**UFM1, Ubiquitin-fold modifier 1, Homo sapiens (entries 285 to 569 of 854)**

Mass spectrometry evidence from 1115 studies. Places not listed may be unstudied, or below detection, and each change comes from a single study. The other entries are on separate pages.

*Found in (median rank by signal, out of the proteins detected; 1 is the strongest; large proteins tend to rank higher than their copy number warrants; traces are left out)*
  oral squamous cell carcinoma: #1300 of 4600 (1 study)
  WM-266-4 cells: #980 of 2500 (1 study)
  HaCaT cells: #1200 of 3900 (7 studies, 640 to 2900)
  Calu-3 cells (Homo sapiens with Severe acute respiratory syndrome coronavirus 2): #1700 of 7400 (4 studies, 470 to 2500)
  PC-3 cells: #1600 of 6600 (8 studies, middle half 800 to 1800)
  H4 cells: #1400 of 5100 (1 study)
  prostate cancer organoids: #1700 of 7100 (1 study)
  LS1034 cells: #1800 of 7900 (1 study)
  intrahepatic cholangiocarcinoma cell lines: #1000 of 2700 (1 study)
  cytotrophoblast progenitor cells: #1100 of 2900 (1 study)
  HFF-1 cells: #1400 of 4700 (4 studies, 860 to 2300)
  LM3 cells: #1500 of 5300 (1 study)
  HEK293A cells: #1300 of 4400 (1 study)
  carotid atherosclerotic plaque: #1100 of 3000 (2 studies, 790 to 1400)
  pancreatic cancer cell lines: #1200 of 3500 (1 study)
  reticulocytes: #690 of 1200 (1 study)
  HEK293T cells: #1500 of 5500 (37 studies, middle half 770 to 2000)
  VL-17A cells: #1600 of 6100 (1 study)
  Tig120 fibroblasts: #1200 of 3500 (1 study)
  786-O cells: #950 of 2200 (1 study)
  bone marrow reticulocytes: #850 of 1700 (1 study)
  HSC-6 cells: #1200 of 3200 (1 study)
  A549-ACE2 cells: #1500 of 5400 (2 studies, 1300 to 1700)
  JeKo-1 cells: #1500 of 5500 (1 study)
  A549-ACE2 cells (Homo sapiens with Severe acute respiratory syndrome coronavirus 2): #1500 of 5400 (2 studies, 1300 to 1800)
  RKO cells: #1700 of 6500 (6 studies, 1000 to 4200)
  A549 cells (Homo sapiens with Influenza A virus): #1600 of 5600 (3 studies, 1200 to 3800)
  SEM cells: #1900 of 8100 (1 study)
  GP2d cells: #1700 of 6200 (1 study)
  gastric tumor stroma: #830 of 1500 (1 study)
  peripheral blood leukocytes: #1300 of 4100 (1 study)
  trigeminal ganglion: #1000 of 2300 (1 study)
  HEL cells: #1600 of 5500 (1 study)
  NB4 cells: #1500 of 4900 (2 studies, 1100 to 1900)
  NCI-H2030 cells: #1600 of 5600 (2 studies)
  regulatory T cells: #1200 of 3100 (1 study)
  CD3+ T cells: #1200 of 3100 (1 study)
  MRC-5 cells: #1500 of 4700 (2 studies, 580 to 2400)
  foreskin fibroblasts: #1200 of 3000 (3 studies, 1100 to 2500)
  sputum: #840 of 1500 (2 studies, 610 to 1100)
  AML cells: #1600 of 5400 (2 studies, 830 to 2400)
  fibroblasts: #1800 of 6800 (5 studies, 650 to 4000)
  exocrine pancreas parenchyma: #1100 of 2500 (1 study)
  chronic lymphocytic leukemia cells: #1300 of 3600 (2 studies, 780 to 1900)
  SK-N-BE(2) cells: #1800 of 6600 (2 studies, 370 to 3200)
  bone marrow mesenchymal stromal cells: #1500 of 4800 (2 studies, 570 to 2500)
  skull: #1600 of 5100 (1 study)
  brain: #1500 of 4500 (4 studies, 480 to 2800)
  terminal ileum: #860 of 1500 (1 study)
  bile duct: #1500 of 4600 (1 study)
  peripheral blood leukemia cells: #1700 of 5600 (3 studies, 1600 to 1800)
  H1975 cells: #1200 of 3000 (1 study)
  HL-60 cells: #1700 of 5500 (4 studies, 1200 to 2600)
  enteroids: #1800 of 6300 (1 study)
  MCF10A cells: #1300 of 3400 (9 studies, middle half 1200 to 1600)
  brainstem organoids: #1200 of 3000 (1 study)
  Capan-2 cells: #1100 of 2200 (1 study)
  MOLT-4 cells: #1700 of 6100 (1 study)
  BJ fibroblasts: #1100 of 2500 (1 study)
  urinary bladder: #1500 of 4600 (1 study)
  memory T cells: #1700 of 5500 (1 study)
  RS4;11 cells: #1700 of 5800 (1 study)
  THP-1 cells (Homo sapiens with Mycobacterium marinum): #1200 of 3100 (1 study)
  HFF-1 cells (Homo sapiens with Monkeypox virus): #1200 of 3000 (1 study)
  colon organoids: #1300 of 3300 (3 studies, 670 to 2300)
  Calu-3 cells: #1900 of 7400 (2 studies, 1300 to 2600)
  SH-SY5Y cells: #2000 of 7500 (11 studies, middle half 1600 to 2900)
  MDA-MB-231 cells: #1500 of 4600 (30 studies, middle half 1100 to 2700)
  soleus muscle: #1400 of 3600 (1 study)
  LGG275 astrocytoma cells: #1700 of 5300 (1 study)
  HFF-1 cells (Homo sapiens with Human betaherpesvirus 5): #1600 of 5100 (1 study)
  Hs 766T cells: #1100 of 2400 (2 studies, 980 to 1300)
  OE19 cells: #1300 of 3200 (1 study)
  temporal lobe: #1400 of 3800 (1 study)
  interventricular septum: #1700 of 5400 (1 study)
  intestinal epithelial cell monolayers: #1700 of 5500 (1 study)
  primary hepatocytes: #1600 of 4900 (3 studies, 910 to 1600)
  triple-negative breast cancer cells: #1100 of 2300 (1 study)
  placenta barrier model: #1900 of 7000 (1 study)
  heart: #1400 of 3500 (4 studies, 240 to 1900)
  colon mucosa: #1400 of 3700 (4 studies, 1000 to 1800)
  NCI-H1975 cells: #1700 of 5500 (2 studies)
  JHOC-5 cells: #1700 of 5100 (1 study)
  AML blasts: #1800 of 5800 (2 studies, 1300 to 2200)
  drain fluid: #910 of 1500 (1 study)
  ocular surface: #950 of 1600 (1 study)
  pluripotent stem cell-derived neurons: #1500 of 4100 (1 study)
  skeletal muscle: #1300 of 3100 (8 studies, middle half 890 to 1600)
  H1944 cells: #1200 of 2700 (1 study)
  H226 cells: #1300 of 3100 (1 study)
  lung microvascular endothelial cells: #1600 of 4600 (1 study)
  ES-2 cells: #1700 of 4800 (1 study)
  UM-UC-3 cells: #1700 of 5200 (1 study)
  blood neutrophils: #1500 of 4000 (6 studies, 740 to 2300)
  NCI-H929 cells: #2200 of 8500 (1 study)
  hepatocyte spheroids: #1400 of 3200 (3 studies, 770 to 1500)
  BE(2)-C cells: #1800 of 5400 (2 studies, 1300 to 2200)
  brain microvascular endothelial cells: #1700 of 4900 (5 studies, 480 to 2200)
  bone marrow leukemic blasts: #1100 of 2200 (1 study)
  naive T cells: #1800 of 5400 (1 study)
  EA.hy926 cells: #2200 of 7900 (2 studies, 1300 to 3100)
  ileum: #1500 of 3500 (1 study)
  skin mast cells: #1300 of 2900 (1 study)
  liver: #1700 of 4700 (21 studies, middle half 1300 to 2300)
  SIG-M5 cells: #1900 of 5800 (1 study)
  HPAF-II cells: #1300 of 2700 (1 study)
  WI-38 cells: #1200 of 2500 (1 study)
  NCI-H292 cells: #1900 of 6000 (1 study)
  A549-ACE2 cells (Homo sapiens with Severe acute respiratory syndrome-related coronavirus): #1900 of 5700 (1 study)
  U251 cells: #1800 of 5400 (3 studies, 1800 to 1900)
  menstrual blood-derived mesenchymal stem cells: #890 of 1300 (1 study)
  CuFi-5 cells: #1500 of 3700 (1 study)
  hippocampus: #1600 of 4100 (3 studies, 1200 to 1900)
  THP-1 macrophages: #1600 of 4000 (8 studies, middle half 1100 to 2000)
  HCT116 cells: #1900 of 5700 (27 studies, middle half 1500 to 2300)
  bronchial epithelial cells: #1500 of 3700 (3 studies, 760 to 2000)
  H460 cells: #1400 of 3000 (1 study)
  HEL92.1.7 cells: #1900 of 5800 (1 study)
  K562 cells: #1900 of 5900 (19 studies, middle half 1200 to 2600)
  SKM-1 cells: #2000 of 6000 (1 study)
  SW48 cells: #1500 of 3400 (1 study)
  SCC61 cells: #1500 of 3300 (1 study)
  cultured cancer cells: #2300 of 8300 (1 study)
  KG-1 cells: #2000 of 6000 (1 study)
  SET-2 cells: #2000 of 5900 (1 study)
  mitral valve: #1400 of 3000 (1 study)
  hTERT RPE-1 cells: #2200 of 7100 (3 studies, 700 to 2300)
  pericytes (Homo sapiens with Severe acute respiratory syndrome coronavirus 2): #2100 of 6500 (1 study)
  cerebellum: #1500 of 3300 (3 studies, 860 to 2000)
  skin-derived mast cells: #1700 of 4100 (1 study)
  bronchial epithelial cells (Homo sapiens with Severe acute respiratory syndrome coronavirus 2): #1900 of 5400 (1 study)
  amniotic fluid cells: #1200 of 2200 (2 studies, 840 to 1600)
  tumor pericytes: #2000 of 5600 (1 study)
  SaOS-2 cells: #1900 of 5400 (2 studies, 1500 to 2300)
  HAP1 cells: #2200 of 7100 (11 studies, middle half 1100 to 3100)
  RD cells: #2300 of 7700 (2 studies, 1500 to 3100)
  right ventricle myocardium: #1300 of 2600 (1 study)
  LPS141 cells: #2100 of 6600 (1 study)
  IGROV1 cells: #1900 of 5200 (1 study)
  induced regulatory T cells: #1600 of 3500 (1 study)
  iPSC-derived astrocytes: #2200 of 6800 (4 studies, 460 to 2500)
  UT-7 cells: #2000 of 5900 (1 study)
  cortical organoids: #1900 of 4900 (3 studies, 650 to 1900)
  Ishikawa cells: #1900 of 5400 (2 studies, 1000 to 2900)
  podocytes: #1300 of 2400 (1 study)
  OE33 cells: #2000 of 5500 (1 study)
  breast tumor: #1600 of 3700 (6 studies, 1300 to 2600)
  iPSC-derived myoblasts: #2000 of 5700 (1 study)
  thymus: #1500 of 3100 (1 study)
  mural thrombus: #1100 of 1700 (1 study)
  A549-hACE2 cells: #2200 of 6700 (1 study)
  pancreatic stroma: #1200 of 2000 (1 study)
  pericytes (Homo sapiens with Human immunodeficiency virus 1 with Severe acute respiratory syndrome coronavirus 2): #2200 of 6500 (1 study)
  lung adenocarcinoma cells: #2300 of 7100 (2 studies, 2000 to 2500)
  A673 cells: #2100 of 5900 (2 studies, 1500 to 2700)
  SK-OV-3 cells: #1700 of 3900 (4 studies, 860 to 2000)
  NCI-H838 cells: #1500 of 3100 (1 study)
  Ewing sarcoma cells: #2300 of 7300 (1 study)
  adipose tissue mast cells: #1500 of 3000 (1 study)
  dorsolateral prefrontal cortex: #1400 of 2800 (1 study)
  bronchial epithelial cells (Homo sapiens with Severe acute respiratory syndrome-related coronavirus): #2000 of 5400 (1 study)
  IMR-90 cells: #2300 of 7500 (1 study)
  EBC-1 cells: #1900 of 5000 (2 studies, 1300 to 2500)
  A-498 cells: #2000 of 5300 (2 studies, 1400 to 2600)
  SK-N-SH cells (Homo sapiens with Japanese encephalitis virus): #1500 of 3200 (1 study)
  MKN45 cells: #1300 of 2400 (1 study)
  DKFZ-BT40 cells: #2100 of 5600 (1 study)
  neutrophils: #1600 of 3200 (3 studies, 1500 to 1800)
  ML-2 cells: #2100 of 5800 (1 study)
  A549 cells (Homo sapiens with Severe acute respiratory syndrome coronavirus 2): #1800 of 4100 (4 studies, 1300 to 3100)
  BT40 cells: #1900 of 4600 (1 study)
  nasal mucosa: #1700 of 4000 (1 study)
  KM12L4a cells: #2100 of 5600 (1 study)
  KG-1a cells: #2100 of 6000 (1 study)
  SK-N-SH cells (Homo sapiens with West Nile virus): #1600 of 3200 (1 study)
  hESC-derived organoids: #2300 of 7200 (1 study)
  nasal epithelium ALI culture (Homo sapiens with Severe acute respiratory syndrome coronavirus 2): #1800 of 4300 (1 study)
  peripheral blood AML blasts: #2100 of 5500 (1 study)
  A549-hACE2 cells (Homo sapiens with Severe acute respiratory syndrome coronavirus 2): #2300 of 6700 (1 study)
  ME-1 cells: #2100 of 5800 (1 study)
  SW480 cells: #2300 of 6900 (7 studies, 230 to 4600)
  A549 cells: #2200 of 6300 (27 studies, middle half 1300 to 3000)
  MO3.13 cells: #1400 of 2600 (2 studies, 840 to 2000)
  OCI-AML5 cells: #2100 of 5900 (1 study)
  pelvis: #2100 of 5400 (1 study)
  left ventricle myocardium: #1400 of 2700 (1 study)
  premotor cortex: #1700 of 3700 (1 study)
  monocyte-derived dendritic cells: #1300 of 2100 (1 study)
  ChiPS4 cells: #1800 of 3900 (1 study)
  SUM159PT cells: #2100 of 5400 (2 studies, 560 to 3600)
  nasal epithelium ALI culture: #1900 of 4300 (1 study)
  colon submucosa/wall: #1600 of 3000 (1 study)
  embryonic stem cells: #2400 of 7100 (6 studies, 400 to 5300)
  OCI-AML3 cells: #1900 of 4300 (3 studies, 1000 to 2900)
  451Lu cells: #1800 of 4000 (1 study)
  lung tumor: #2000 of 4700 (5 studies, 810 to 2500)
  NT2-D1 cells: #2000 of 4800 (1 study)
  myotubes: #1700 of 3700 (2 studies, 950 to 2500)
  spleen: #1600 of 3200 (1 study)
  peripheral blood mononuclear cells: #2300 of 6100 (4 studies, 1000 to 3300)
  blood platelets: #1500 of 2600 (4 studies, 1000 to 2700)
  frontal cortex: #1800 of 3700 (3 studies, 510 to 2300)
  CD8+ CAR-T cells: #2300 of 6400 (1 study)
  EOL-1 cells: #2200 of 5900 (1 study)
  meningioma: #1400 of 2100 (1 study)
  MRC-5 cells (Homo sapiens with Simian adenovirus Y25 with Severe acute respiratory syndrome coronavirus 2): #2300 of 5900 (1 study)
  BT-549 cells: #2100 of 5200 (2 studies, 1000 to 3200)
  ABC-1 cells: #1700 of 3300 (1 study)
  SK-MEL-2 cells: #2400 of 6600 (1 study)
  NCH82 cells: #1500 of 2600 (1 study)
  H1688 cells: #1400 of 2200 (1 study)
  NIH:OVCAR-3 cells: #2100 of 4900 (1 study)
  iPSC-derived podocytes: #1700 of 3400 (1 study)
  Huh7 cells (Homo sapiens with Severe acute respiratory syndrome coronavirus 2): #2300 of 5900 (2 studies, 1400 to 3100)
  A431/CCKBR cells: #1800 of 3500 (1 study)
  iPSC-derived neuronal cells: #2600 of 7600 (1 study)
  SCC-25 cells: #1700 of 3300 (1 study)
  pelvis bone marrow: #2200 of 5500 (1 study)
  CaOV3 cells: #2100 of 5000 (1 study)
  paraganglioma: #1800 of 3500 (1 study)
  BxPC-3 cells: #1500 of 2400 (1 study)
  differentiated neural progenitor cells: #2300 of 5900 (1 study)
  stem cell-derived cerebral organoids: #2300 of 5600 (1 study)
  imBMEP-A cells: #1800 of 3500 (1 study)
  neural stem cell spheroids: #1600 of 2600 (1 study)
  PeTa cells: #1900 of 3700 (1 study)
  SUIT-2 cells: #1400 of 2100 (1 study)
  VCaP cells: #2400 of 6300 (2 studies, 2400 to 2500)
  RPTEC/TERT1 cells: #1600 of 2700 (1 study)
  HBEC3-KT cells: #2100 of 4600 (1 study)
  CD8+ T cell clones: #1600 of 2800 (1 study)
  HepAD38 cells: #2100 of 4400 (1 study)
  activated CD4+ T cells: #1800 of 3400 (1 study)
  dermal lymphatic endothelial cells: #2100 of 4600 (1 study)
  HaCaT cells (Homo sapiens with Human alphaherpesvirus 1): #2400 of 5800 (1 study)
  PNT1A cells: #2300 of 5300 (1 study)
  liver sinusoidal endothelial cells: #2600 of 6800 (1 study)
  anterior lens capsule: #2300 of 5500 (1 study)
  kidney: #1600 of 2700 (4 studies, 810 to 2300)
  honeycomb cyst airway: #1900 of 3500 (1 study)
  cartilage chondrocytes: #1800 of 3100 (1 study)
  HPAC cells: #1600 of 2400 (3 studies, 1200 to 1700)
  middle temporal gyrus: #1800 of 3200 (1 study)
  conventional CD4+ T cells: #1700 of 3000 (1 study)
  SW620 cells: #2600 of 6800 (3 studies, 880 to 3900)
  HFFF-TERT fibroblasts (Homo sapiens with Vaccinia virus): #2700 of 6900 (2 studies, 1600 to 3700)
  mammary xenograft tumor (Homo sapiens with Mus musculus): #2900 of 8100 (1 study)
  EGI-1 cells: #2500 of 5800 (1 study)
  BT-20 cells: #2500 of 6000 (2 studies, 290 to 4700)
  gingival crevicular fluid (Homo sapiens with microbial community): #1600 of 2500 (1 study)
  HK-2 cells: #2200 of 4600 (2 studies, 1800 to 2600)
  293T cells: #2400 of 5400 (2 studies, 1600 to 3200)
  WaGa cells (Homo sapiens with Merkel cell polyomavirus): #2100 of 4200 (1 study)
  cancer-associated fibroblasts: #2700 of 6700 (2 studies, 2500 to 2800)
  uterine fluid: #1600 of 2400 (1 study)
  sensorimotor cortex: #1900 of 3200 (1 study)
  SK-N-SH cells: #1900 of 3300 (1 study)
  HFFF-TERT fibroblasts: #2700 of 6900 (2 studies, 1600 to 3900)
  iPSC-derived retinal pigment epithelium: #2900 of 7600 (1 study)
  iPS cells: #2000 of 3800 (4 studies, 1600 to 2200)
  JSQ-3 cells: #1900 of 3300 (1 study)
  MUTZ-3 cells: #2100 of 4200 (1 study)
  hematopoietic stem cells: #2000 of 3500 (1 study)
  JJN-3 cells: #3100 of 8400 (1 study)
  meninges: #1900 of 3100 (1 study)
  KMS-34 cells: #2300 of 4700 (1 study)
  SQ20B cells: #1900 of 3200 (1 study)
  right atrium: #2500 of 5300 (1 study)
  hepatic stellate cells: #2700 of 6400 (1 study)
  OCI cells: #1800 of 2900 (1 study)
  sperm: #2400 of 5000 (3 studies, 1400 to 4200)
  midbrain organoids: #1700 of 2500 (1 study)
  NCI-H1568 cells: #2900 of 7200 (1 study)
  kidney cortex: #2700 of 6200 (1 study)
  myocardium: #1800 of 2800 (1 study)
  fibroblastic foci: #1800 of 2700 (1 study)
  left atrium: #2500 of 5300 (1 study)
  MKL-1 cells (Homo sapiens with Merkel cell polyomavirus): #2200 of 3900 (1 study)
  iPSC-derived astrocytes (Homo sapiens with JC polyomavirus): #3000 of 7600 (1 study)
  prefrontal cortex: #2500 of 5100 (2 studies, 760 to 4300)
  pericytes: #2800 of 6500 (1 study)
  Burkitt lymphoma tumor: #2500 of 4900 (1 study)
  pancreatic tumor epithelium: #2000 of 3200 (1 study)
  induced hepatocytes: #2700 of 5900 (1 study)
  CD34+ bone marrow cells: #2300 of 4100 (1 study)